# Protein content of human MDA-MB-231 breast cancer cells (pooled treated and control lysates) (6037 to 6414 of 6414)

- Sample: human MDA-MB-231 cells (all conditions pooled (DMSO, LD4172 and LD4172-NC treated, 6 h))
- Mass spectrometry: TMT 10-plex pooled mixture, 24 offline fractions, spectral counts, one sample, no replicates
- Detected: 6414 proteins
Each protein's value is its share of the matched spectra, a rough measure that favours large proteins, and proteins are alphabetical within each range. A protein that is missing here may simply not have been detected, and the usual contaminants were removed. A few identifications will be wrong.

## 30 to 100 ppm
- AAMP [Q13685]
- ABCA13 [Q86UQ4]
- ABHD17C [Q6PCB6]
- ACSS3 [Q9H6R3]
- ACTMAP [Q5BKX5]
- ADAMTSL1 [Q8N6G6]
- ADCY6 [O43306]
- ADGRA1 [Q86SQ6]
- ADI1 [Q9BV57]
- AGFG2 [O95081]
- AGO1 [Q9UL18]
- AKT3 [Q9Y243]
- ALDH1A3 [P47895]
- ALKBH7 [Q9BT30]
- ALS2CL [Q60I27]
- AMIGO2 [Q86SJ2]
- AMMECR1L [Q6DCA0]
- ANGPTL4 [Q9BY76]
- ANKMY2 [Q8IV38]
- ANKRD12 [Q6UB98]
- ANOS1 [P23352]
- ANTXR1 [Q9H6X2]
- ANTXR2 [P58335]
- AP1S1 [P61966]
- APOOL [Q6UXV4]
- ARB2A [Q8WUF8]
- ARHGAP22 [Q7Z5H3]
- ARID4A [P29374]
- ASCC2 [Q9H1I8]
- ASXL2 [Q76L83]
- ATF2 [P15336]
- ATPAF1 [Q5TC12]
- ATXN7L3 [Q14CW9]
- AUH [Q13825]
- B3GALT6 [Q96L58]
- BAG1 [Q99933]
- BCL7A [Q4VC05]
- BCLAF3 [A2AJT9]
- BCORL1 [Q5H9F3]
- BIRC5 [O15392]
- BMAL1 [O00327]
- BNIP1 [Q12981]
- BNIP2 [Q12982]
- BRD1 [O95696]
- BRF1 [Q92994]
- BROX [Q5VW32]
- C2CD3 [Q4AC94]
- CA13 [Q8N1Q1]
- CADPS2 [Q86UW7]
- CAMK4 [Q16566]
- CAMSAP3 [Q9P1Y5]
- CANT1 [Q8WVQ1]
- CAPN15 [O75808]
- CBLL1 [Q75N03]
- CCDC171 [Q6TFL3]
- CCDC57 [Q2TAC2]
- CCDC77 [Q9BR77]
- CCNL2 [Q96S94]
- CCNT1 [O60563]
- CCRL2 [O00421]
- CDR2 [Q01850]
- CEP120 [Q8N960]
- CHD7 [Q9P2D1]
- CHFR [Q96EP1]
- CHST3 [Q7LGC8]
- CHUK [O15111]
- CIBAR1 [A1XBS5]
- CKM [P06732]
- CMC1 [Q7Z7K0]
- COMMD4 [Q9H0A8]
- COMMD7 [Q86VX2]
- COPS8 [Q99627]
- COX18 [Q8N8Q8]
- CROCC2 [H7BZ55]
- CRTC1 [Q6UUV9]
- CRY1 [Q16526]
- CSPP1 [Q1MSJ5]
- CTBS [Q01459]
- CTC1 [Q2NKJ3]
- CTU1 [Q7Z7A3]
- CYGB [Q8WWM9]
- CYTH2 [Q99418]
- DCHS1 [Q96JQ0]
- DCTN6 [O00399]
- DDX12P [Q92771]
- DENND6A [Q8IWF6]
- DGCR8 [Q8WYQ5]
- DGKH [Q86XP1]
- DMAC2L [Q99766]
- DR1 [Q01658]
- DTX2 [Q86UW9]
- DYNC2I2 [Q96EX3]
- E2F3 [O00716]
- E4F1 [Q66K89]
- EEF1A2 [Q05639]
- EFCAB14 [O75071]
- ELP5 [Q8TE02]
- ENC1 [O14682]
- ENDOG [Q14249]
- EPC1 [Q9H2F5]
- EPHA4 [P54764]
- ERGIC2 [Q96RQ1]
- EXT1 [Q16394]
- FAM13A [O94988]
- FAM171A1 [Q5VUB5]
- FAM83D [Q9H4H8]
- FAS [P25445]
- FBLIM1 [Q8WUP2]
- FBXW8 [Q8N3Y1]
- FBXW9 [Q5XUX1]
- FERMT3 [Q86UX7]
- FOXRED2 [Q8IWF2]
- FRMPD4 [Q14CM0]
- FSAF1 [Q8NDD1]
- FSTL3 [O95633]
- GABPA [Q06546]
- GADD45GIP1 [Q8TAE8]
- GALNT4 [Q8N4A0]
- GALNT6 [Q8NCL4]
- GCA [P28676]
- GLMN [Q92990]
- GLRX5 [Q86SX6]
- GON4L [Q3T8J9]
- GPAT3 [Q53EU6]
- GPR179 [Q6PRD1]
- GPRASP2 [Q96D09]
- GPS2 [Q13227]
- GTPBP3 [Q969Y2]
- GZF1 [Q9H116]
- HAUS4 [Q9H6D7]
- HAUS7 [Q99871]
- HDAC5 [Q9UQL6]
- HDAC7 [Q8WUI4]
- HERPUD1 [Q15011]
- HGSNAT [Q68CP4]
- HIRA [P54198]
- HIRIP3 [Q9BW71]
- HLA-DPB1 [P04440]
- HS1BP3 [Q53T59]
- HTATIP2 [Q9BUP3]
- HYI [Q5T013]
- HYLS1 [Q96M11]
- IFT70A/IFT70B [Q86WT1]
- INTS5 [Q6P9B9]
- IRF7 [Q92985]
- KAT2A [Q92830]
- KATNIP [O60303]
- KBTBD6 [Q86V97]
- KCT2 [Q8NC54]
- KIF16B [Q96L93]
- KMT2E [Q8IZD2]
- KRIT1 [O00522]
- LAGE3 [Q14657]
- LARP1B [Q659C4]
- LARP6 [Q9BRS8]
- LCMT2 [O60294]
- LDAH [Q9H6V9]
- LENG9 [Q96B70]
- LIMD2 [Q9BT23]
- LIMK2 [P53671]
- LIN54 [Q6MZP7]
- LRIG1 [Q96JA1]
- LRP11 [Q86VZ4]
- LRRK1 [Q38SD2]
- LSM12 [Q3MHD2]
- LSM7 [Q9UK45]
- MAGED1 [Q9Y5V3]
- MAP3K11 [Q16584]
- MAP3K5 [Q99683]
- MAPKAP1 [Q9BPZ7]
- MCM8 [Q9UJA3]
- MCM9 [Q9NXL9]
- ME3 [Q16798]
- MECOM [Q03112]
- MECR [Q9BV79]
- MED27 [Q6P2C8]
- METTL15 [A6NJ78]
- MFAP3 [P55082]
- MFSD10 [Q14728]
- MGAT5 [Q09328]
- MICA [Q29983]
- MICOS13 [Q5XKP0]
- MIEF1 [L0R8F8]
- MIER2 [Q8N344]
- MKRN1 [Q9UHC7]
- MON1B [Q7L1V2]
- MOXD1 [Q6UVY6]
- MRFAP1 [Q9Y605]
- MRPL4 [Q9BYD3]
- MRPL49 [Q13405]
- MRPS10 [P82664]
- MRPS25 [P82663]
- MRTFA [Q969V6]
- MTERF1 [Q99551]
- MTFR1 [Q15390]
- MTMR2 [Q13614]
- MTNAP1 [Q9BSJ5]
- MUC19 [Q7Z5P9]
- MXRA8 [Q9BRK3]
- MYH4 [Q9Y623]
- MZT2B [Q6NZ67]
- NAA38 [Q9BRA0]
- NAB1 [Q13506]
- NAT14 [Q8WUY8]
- NCOA6 [Q14686]
- NDUFAF2 [Q8N183]
- NDUFB8 [O95169]
- NEGR1 [Q7Z3B1]
- NFAT5 [O94916]
- NFRKB [Q6P4R8]
- NPEPL1 [Q8NDH3]
- NRBF2 [Q96F24]
- NRF1 [Q16656]
- NSMCE1 [Q8WV22]
- NSUN6 [Q8TEA1]
- OCIAD2 [Q56VL3]
- OGFRL1 [Q5TC84]
- OMA1 [Q96E52]
- OSBPL10 [Q9BXB5]
- OSBPL5 [Q9H0X9]
- OSTM1 [Q86WC4]
- OTUD6B [Q8N6M0]
- P2RX4 [Q99571]
- PAN2 [Q504Q3]
- PDE1C [Q14123]
- PDE7A [Q13946]
- PDE8A [O60658]
- PEX3 [P56589]
- PHETA2 [Q6ICB4]
- PHLDB3 [Q6NSJ2]
- PIAS1 [O75925]
- PIK3C2B [O00750]
- PINX1 [Q96BK5]
- PKMYT1 [Q99640]
- PLIN4 [Q96Q06]
- PMF1 [Q6P1K2]
- POC5 [Q8NA72]
- POLA2 [Q14181]
- POMK [Q9H5K3]
- PPFIA3 [O75145]
- PPP1R12B [O60237]
- PPP2R5C [Q13362]
- PPTC7 [Q8NI37]
- PRDM2 [Q13029]
- PROSER2 [Q86WR7]
- PRPF18 [Q99633]
- PRR11 [Q96HE9]
- PRR14L [Q5THK1]
- PRR5L [Q6MZQ0]
- PTBP3 [O95758]
- PTPRG [P23470]
- PTPRT [O14522]
- PTRHD1 [Q6GMV3]
- PUS3 [Q9BZE2]
- PYCR3 [Q53H96]
- PYM1 [Q9BRP8]
- QRSL1 [Q9H0R6]
- R3HDM1 [Q15032]
- RAB22A [Q9UL26]
- RAB6B [Q9NRW1]
- RAD51AP1 [Q96B01]
- RBM33 [Q96EV2]
- RBMS2 [Q15434]
- RBMXL1 [Q96E39]
- RC3H1 [Q5TC82]
- REEP4 [Q9H6H4]
- REPS2 [Q8NFH8]
- REST [Q13127]
- RGP1 [Q92546]
- RGS12 [O14924]
- RILP [Q96NA2]
- RIMOC1 [A6NDU8]
- RIN3 [Q8TB24]
- RINT1 [Q6NUQ1]
- RIPK4 [P57078]
- RNPC3 [Q96LT9]
- RPP25 [Q9BUL9]
- RPP40 [O75818]
- RSBN1L [Q6PCB5]
- RTL8C/RTL8A [A6ZKI3]
- RTN3 [O95197]
- RYBP [Q8N488]
- SCLT1 [Q96NL6]
- SDHAF4 [Q5VUM1]
- SEC11C [Q9BY50]
- SELENOF [O60613]
- SFXN2 [Q96NB2]
- SGTB [Q96EQ0]
- SH3BP2 [P78314]
- SIMC1 [Q8NDZ2]
- SIRT6 [Q8N6T7]
- SIVA1 [O15304]
- SKA1 [Q96BD8]
- SKIC3 [Q6PGP7]
- SLAIN1 [Q8ND83]
- SLC12A6 [Q9UHW9]
- SLC20A2 [Q08357]
- SLC33A1 [O00400]
- SLC39A6 [Q13433]
- SLC44A2 [Q8IWA5]
- SNX33 [Q8WV41]
- SOS2 [Q07890]
- SRXN1 [Q9BYN0]
- SSH2 [Q76I76]
- STARD3NL [O95772]
- STEAP3 [Q658P3]
- STK33 [Q9BYT3]
- STX10 [O60499]
- STXBP5 [Q5T5C0]
- SYNPO [Q8N3V7]
- SYTL1 [Q8IYJ3]
- TADA3 [O75528]
- TAF3 [Q5VWG9]
- TAF5L [O75529]
- TANGO2 [Q6ICL3]
- TATDN2 [Q93075]
- TAX1BP3 [O14907]
- TBC1D25 [Q3MII6]
- TEFM [Q96QE5]
- TERF1 [P54274]
- TFAP4 [Q01664]
- THADA [Q6YHU6]
- THAP4 [Q8WY91]
- THTPA [Q9BU02]
- TIAM2 [Q8IVF5]
- TIMM29 [Q9BSF4]
- TK2 [O00142]
- TMCO6 [Q96DC7]
- TMEM41B [Q5BJD5]
- TMEM9B [Q9NQ34]
- TNFAIP1 [Q13829]
- TNK2 [Q07912]
- TNRC6C [Q9HCJ0]
- TNS2 [Q63HR2]
- TOPBP1 [Q92547]
- TOR1B [O14657]
- TOR3A [Q9H497]
- TPBG [Q13641]
- TPST1 [O60507]
- TRAF3 [Q13114]
- TRAF7 [Q6Q0C0]
- TRAPPC14 [Q8WVR3]
- TRIAP1 [O43715]
- TRMT10A [Q8TBZ6]
- TRMT11 [Q7Z4G4]
- TRPT1 [Q86TN4]
- TSPYL5 [Q86VY4]
- TTYH3 [Q9C0H2]
- TVP23C/TVP23B [Q96ET8]
- TXNDC15 [Q96J42]
- UBE2F [Q969M7]
- UBE3B [Q7Z3V4]
- UBQLN4 [Q9NRR5]
- UBXN8 [O00124]
- UCK1 [Q9HA47]
- UGT8 [Q16880]
- UVSSA [Q2YD98]
- VLDLR [P98155]
- VMA22 [Q96NT0]
- VRK3 [Q8IV63]
- VSNL1 [P62760]
- WBP4 [O75554]
- WLS [Q5T9L3]
- XIRP2 [A4UGR9]
- XPC [Q01831]
- YEATS4 [O95619]
- ZBED4 [O75132]
- ZC2HC1A [Q96GY0]
- ZCCHC4 [Q9H5U6]
- ZER1 [Q7Z7L7]
- ZFAND5 [O76080]
- ZFYVE9 [O95405]
- ZKSCAN4 [Q969J2]
- ZNF511 [Q8NB15]
- ZNF655 [Q8N720]
- ZNF800 [Q2TB10]
- ZRSR2 [Q15696]
- ZWINT [O95229]